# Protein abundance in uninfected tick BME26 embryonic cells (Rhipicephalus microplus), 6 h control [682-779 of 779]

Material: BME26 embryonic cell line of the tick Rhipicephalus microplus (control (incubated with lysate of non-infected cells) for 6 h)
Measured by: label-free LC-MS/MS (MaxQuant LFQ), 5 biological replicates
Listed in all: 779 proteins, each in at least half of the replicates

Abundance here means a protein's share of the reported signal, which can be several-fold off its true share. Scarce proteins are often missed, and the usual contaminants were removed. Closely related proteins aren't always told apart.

Cholesterol transport protein (Niemann-Pick C disease protein) - probable fragment (BmE26USP-3901ExtractedCDS[Rhipicephalusm): 100 ppm, seen in 4 of 5; secreted cystatin - signalP detected (BmE26USP-25468ExtractedCDS[Rhipicephalus): 97 ppm, seen in 4 of 5; hypothetical secreted protein precursor (BmE26USP-SigP-1862SigPeptidesequence[Rhi): 96 ppm; carbamoyl-phosphate synthetase 2 aspartate transcarbamylase and dihydroorotase - probable fragment (BmE26USP-1467ExtractedCDS[Rhipicephalusm): 96 ppm, seen in 4 of 5; lyase partial (BmE26USP-68077ExtractedCDS[Rhipicephalus): 96 ppm; Unknown product (BmE26USP-61261ExtractedCDS[Rhipicephalus): 95 ppm; Talin (BmE26USP-57654ExtractedCDS[Rhipicephalus): 94 ppm, seen in 3 of 5; vasa intronic protein (BmE26USP-4936ExtractedCDS[Rhipicephalusm): 94 ppm, seen in 4 of 5.
thimet oligopeptidase (BmE26USP-SigP-61894SigPeptidesequence[Rh): 94 ppm; Unknown product (BmE26USP-73960ExtractedCDS[Rhipicephalus): 94 ppm; 39s ribosomal protein l21 (BmE26USP-48875ExtractedCDS[Rhipicephalus): 93 ppm; tetraspanin family integral membrane protein partial - Membrane anchor detected (BmE26USP-73738ExtractedCDS[Rhipicephalus): 93 ppm; Voltage-gated Ca2+ channels alpha1 subunits (BmE26USP-4126ExtractedCDS[Rhipicephalusm): 92 ppm, seen in 3 of 5; Predicted Ca2+-dependent phospholipid-binding protein (BmE26USP-61820ExtractedCDS[Rhipicephalus): 92 ppm, seen in 4 of 5; safb-like transcription modulator partial - 28 NetOglyc sites (BmE26USP-74631ExtractedCDS[Rhipicephalus): 91 ppm, seen in 4 of 5; Long-chain acyl-CoA synthetases (AMP-forming) - probable fragment (BmE26USP-7910ExtractedCDS[Rhipicephalusm): 90 ppm.
F-actin capping protein beta subunit (BmE26USP-76915ExtractedCDS[Rhipicephalus): 90 ppm, seen in 3 of 5; Lysosomal & prostatic acid phosphatases - signalP detected (BmE26USP-60604ExtractedCDS[Rhipicephalus): 89 ppm, seen in 4 of 5; alternative splicing factor SRp55/B52/SRp75 - 26 NetOglyc sites (BmE26USP-65928ExtractedCDS[Rhipicephalus): 88 ppm; ATP-dependent RNA helicase - probable fragment (BmE26USP-73542ExtractedCDS[Rhipicephalus): 88 ppm, seen in 3 of 5; hypothetical protein (BmE26USP-61870ExtractedCDS[Rhipicephalus): 88 ppm; positive regulation of I-kappaB kinase/NF-kappaB signaling - signal transducer - 18 NetOglyc sites (BmE26USP-60859ExtractedCDS[Rhipicephalus): 87 ppm, seen in 4 of 5; Protein tyrosine kinase 9/actin monomer-binding protein (BmE26USP-68379ExtractedCDS[Rhipicephalus): 86 ppm, seen in 4 of 5; Glycerol-3-phosphate dehydrogenase/dihydroxyacetone 3-phosphate reductase - probable fragment (BmE26USP-65869ExtractedCDS[Rhipicephalus): 86 ppm, seen in 4 of 5.
transcription factor protein Ciona intestinalis - 13 NetOglyc sites (BmE26USP-4204ExtractedCDS[Rhipicephalusm): 86 ppm, seen in 3 of 5; BmE26USP-SigP-69018SigPeptidesequence[Rh: 83 ppm; Mitochondrial import inner membrane translocase subunit TIM44 (BmE26USP-5003ExtractedCDS[Rhipicephalusm): 83 ppm; Unknown product (BmE26USP-58511ExtractedCDS[Rhipicephalus): 83 ppm; Vesicle coat complex COPII subunit SEC13 (BmE26USP-68829ExtractedCDS[Rhipicephalus): 83 ppm; Hexokinase (BmE26USP-23354ExtractedCDS[Rhipicephalus): 83 ppm, seen in 4 of 5; Abl interactor ABI-1 contains SH3 domain - 16 NetOglyc sites (BmE26USP-4046ExtractedCDS[Rhipicephalusm): 82 ppm, seen in 3 of 5; Unknown product (BmE26USP-76811ExtractedCDS[Rhipicephalus): 82 ppm, seen in 4 of 5.
Protein involved in vacuolar protein sorting (BmE26USP-66072ExtractedCDS[Rhipicephalus): 82 ppm, seen in 4 of 5; 60s ribosomal protein l26 (BmE26USP-66337ExtractedCDS[Rhipicephalus): 80 ppm, seen in 3 of 5; Transcription factor CA150 - probable fragment - 24 NetOglyc sites (BmE26USP-69530ExtractedCDS[Rhipicephalus): 79 ppm; Dihydrofolate reductase (BmE26USP-72706ExtractedCDS[Rhipicephalus): 79 ppm, seen in 3 of 5; costamere - negative regulation of translation - polysome - nucleus - mRNA 3'-UTR binding - G-quadruplex RNA binding (BmE26USP-65203ExtractedCDS[Rhipicephalus): 78 ppm; Unknown product (BmE26USP-62871ExtractedCDS[Rhipicephalus): 75 ppm, seen in 4 of 5; protein tyrosine kinase - signalP detected (BmE26USP-26191ExtractedCDS[Rhipicephalus): 75 ppm; Ca2+-binding actin-bundling protein (spectrin) alpha chain (EF-Hand protein superfamily) (BmE26USP-26177ExtractedCDS[Rhipicephalus): 74 ppm.
Adenylosuccinate lyase (BmE26USP-1181ExtractedCDS[Rhipicephalusm): 74 ppm, seen in 3 of 5; hypothetical secreted protein precursor (BmE26USP-58525ExtractedCDS[Rhipicephalus): 74 ppm, seen in 3 of 5; RNA-directed RNA polymerase QDE-1 required for posttranscriptional gene silencing and RNA interference - probable fragment (BmE26USP-665ExtractedCDS[Rhipicephalusmi): 73 ppm, seen in 3 of 5; Medium subunit of clathrin adaptor complex (BmE26USP-27005ExtractedCDS[Rhipicephalus): 73 ppm, seen in 4 of 5; Golgi apparatus protein (cysteine-rich fibroblast growth factor receptor) - probable fragment (BmE26USP-75280ExtractedCDS[Rhipicephalus): 73 ppm; Vesicle coat complex AP-1 gamma subunit (BmE26USP-63159ExtractedCDS[Rhipicephalus): 71 ppm, seen in 4 of 5; Phosphoserine aminotransferase (BmE26USP-75388ExtractedCDS[Rhipicephalus): 70 ppm; Deoxyribonuclease II - signalP detected (BmE26USP-65079ExtractedCDS[Rhipicephalus): 70 ppm.
molecular chaperone dnaj superfamily (BmE26USP-5443ExtractedCDS[Rhipicephalusm): 69 ppm, seen in 3 of 5; Vacuolar H+-ATPase V0 sector subunit d (BmE26USP-62454ExtractedCDS[Rhipicephalus): 68 ppm; Protein containing the FAD binding domain (BmE26USP-64711ExtractedCDS[Rhipicephalus): 68 ppm, seen in 4 of 5; Translocase of outer mitochondrial membrane complex subunit TOM40 (BmE26USP-61451ExtractedCDS[Rhipicephalus): 67 ppm; similar to dipeptidylpeptidase 3 (BmE26USP-62673ExtractedCDS[Rhipicephalus): 67 ppm; Alcohol dehydrogenase class III (BmE26USP-23291ExtractedCDS[Rhipicephalus): 67 ppm, seen in 4 of 5; allene oxide synthase-lipoxygenase protein-like (BmE26USP-73580ExtractedCDS[Rhipicephalus): 65 ppm, seen in 4 of 5; Cysteine synthase (BmE26USP-69729ExtractedCDS[Rhipicephalus): 65 ppm.
RNA-binding protein with serine-rich domain 1 - ASAP complex - negative regulation of mRNA splicing - probable fragment - 36 NetOglyc sites (BmE26USP-63254ExtractedCDS[Rhipicephalus): 64 ppm; 26S proteasome regulatory complex subunit RPN6/PSMD11 (BmE26USP-62910ExtractedCDS[Rhipicephalus): 63 ppm, seen in 3 of 5; Predicted RNA-binding protein with PUA domain (BmE26USP-78558ExtractedCDS[Rhipicephalus): 63 ppm, seen in 3 of 5; aspartyl-tRNA synthetase - ligase - translation - aspartyl-tRNA aminoacylation - nucleic acid binding - aspartate-tRNA ligase - tRNA aminoacylation (BmE26USP-4772ExtractedCDS[Rhipicephalusm): 62 ppm, seen in 3 of 5; translation initiation factor eIF3 p35 subunit (BmE26USP-76224ExtractedCDS[Rhipicephalus): 61 ppm, seen in 3 of 5; Clathrin coat dissociation kinase GAK/PTEN/Auxilin - probable fragment (BmE26USP-70667ExtractedCDS[Rhipicephalus): 60 ppm, seen in 3 of 5; Glyoxylase - probable fragment (BmE26USP-72820ExtractedCDS[Rhipicephalus): 60 ppm, seen in 4 of 5; Unknown product (BmE26USP-42758ExtractedCDS[Rhipicephalus): 60 ppm, seen in 3 of 5.
c-Mpl binding protein contains La domain - probable fragment - 14 NetOglyc sites (BmE26USP-3711ExtractedCDS[Rhipicephalusm): 57 ppm, seen in 4 of 5; Chromatin remodeling complex WSTF-ISWI small subunit - probable fragment (BmE26USP-3798ExtractedCDS[Rhipicephalusm): 55 ppm; Cdk activating kinase (CAK)/RNA polymerase II transcription initiation/nucleotide excision repair factor TFIIH/TFIIK - probable fragment - 11 NetOglyc sites (BmE26USP-76690ExtractedCDS[Rhipicephalus): 55 ppm, seen in 3 of 5; Unknown product (BmE26USP-42418ExtractedCDS[Rhipicephalus): 55 ppm, seen in 4 of 5; secreted salivary gland peptide - probable fragment (BmE26USP-72306ExtractedCDS[Rhipicephalus): 54 ppm, seen in 3 of 5; Holocytochrome c synthase/heme-lyase (BmE26USP-4088ExtractedCDS[Rhipicephalusm): 53 ppm, seen in 3 of 5; tyrosine kinase eph ephrin receptor family - signalP detected (BmE26USP-SigP-76633SigPeptidesequence[Rh): 52 ppm, seen in 3 of 5; nucleolar gtpase/atpase (BmE26USP-66253ExtractedCDS[Rhipicephalus): 52 ppm, seen in 3 of 5.
Peroxisomal 3-ketoacyl-CoA-thiolase P-44/SCP2 (BmE26USP-48748ExtractedCDS[Rhipicephalus): 50 ppm, seen in 3 of 5; RNA-binding protein ELAV/HU (RRM superfamily) (BmE26USP-74565ExtractedCDS[Rhipicephalus): 46 ppm, seen in 3 of 5; tick transposon partial - probable fragment (BmE26USP-5320ExtractedCDS[Rhipicephalusm): 44 ppm, seen in 4 of 5; transposable element partial - probable fragment - signalP detected (BmE26USP-71868ExtractedCDS[Rhipicephalus): 43 ppm, seen in 4 of 5; pseudouridine-5'-phosphate glycosidase partial (BmE26USP-71656ExtractedCDS[Rhipicephalus): 42 ppm, seen in 3 of 5; 39s ribosomal protein l41 mitochondrial (BmE26USP-73725ExtractedCDS[Rhipicephalus): 40 ppm; serine hydrolase-like 2 - cytoplasmic membrane-bounded vesicle - mitochondrion - probable fragment - signalP detected (BmE26USP-76328ExtractedCDS[Rhipicephalus): 39 ppm, seen in 3 of 5; 39s ribosomal protein l39 (BmE26USP-65597ExtractedCDS[Rhipicephalus): 38 ppm, seen in 3 of 5.
apoptotic chromatin condensation inducer in the nucleus - signalP detected (BmE26USP-64008ExtractedCDS[Rhipicephalus): 37 ppm; Carbon-nitrogen hydrolase (BmE26USP-4811ExtractedCDS[Rhipicephalusm): 37 ppm, seen in 3 of 5; muscle-specific protein partial - 19 NetOglyc sites (BmE26USP-149ExtractedCDS[Rhipicephalusmi): 35 ppm; Hypothetical protein (BmE26USP-77926ExtractedCDS[Rhipicephalus): 33 ppm; nuclear pore complex protein - probable fragment - 11 NetOglyc sites (BmE26USP-64160ExtractedCDS[Rhipicephalus): 31 ppm, seen in 3 of 5; Glyoxalase (BmE26USP-73494ExtractedCDS[Rhipicephalus): 29 ppm, seen in 3 of 5; Protein Nlrc3-ps1 - negative regulation of NF-kappaB transcription factor - I-kappaB kinase/NF-kappaB signaling - cytoplasm - ATP binding - (BmE26USP-75430ExtractedCDS[Rhipicephalus): 29 ppm, seen in 4 of 5; Mitochondrial fatty acid anion carrier protein/Uncoupling protein (BmE26USP-48837ExtractedCDS[Rhipicephalus): 29 ppm, seen in 3 of 5.
CBP80/20-dependent translation initiation factor (BmE26USP-74607ExtractedCDS[Rhipicephalus): 28 ppm, seen in 3 of 5; molecular chaperone dnaj superfamily (BmE26USP-61997ExtractedCDS[Rhipicephalus): 28 ppm; Apoptosis inhibitor 5/fibroblast growth factor 2-interacting factor 2 (BmE26USP-65523ExtractedCDS[Rhipicephalus): 26 ppm, seen in 3 of 5; Mitochondrial ribosome small subunit component mediator of apoptosis DAP3 - probable fragment (BmE26USP-68089ExtractedCDS[Rhipicephalus): 23 ppm, seen in 4 of 5; Membrane coat complex Retromer subunit VPS35 (BmE26USP-7979ExtractedCDS[Rhipicephalusm): 18 ppm, seen in 3 of 5; Vesicle coat complex AP-1 gamma subunit (BmE26USP-4457ExtractedCDS[Rhipicephalusm): 17 ppm, seen in 3 of 5; secreted protein partial (BmE26USP-77501ExtractedCDS[Rhipicephalus): 17 ppm; DNA replication licensing factor MCM5 component - probable fragment (BmE26USP-58921ExtractedCDS[Rhipicephalus): 14 ppm, seen in 3 of 5.
e3 ubiquitin-protein ligase ttc3 partial - probable fragment (BmE26USP-70151ExtractedCDS[Rhipicephalus): 9.9 ppm, seen in 4 of 5; Golgi protein (BmE26USP-63008ExtractedCDS[Rhipicephalus): 5.6 ppm, seen in 3 of 5.